## DG O-18:0_18:1

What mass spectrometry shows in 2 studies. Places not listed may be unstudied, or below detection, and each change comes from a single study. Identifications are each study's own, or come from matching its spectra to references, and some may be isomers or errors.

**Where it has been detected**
- whole body (Haemonchus contortus)  1 study
- HEK293 cells (Homo sapiens)  1 study
- C2C12 cells (Mus musculus)  1 study
- brain (Mus musculus)  1 study
- small intestine (Mus musculus)  1 study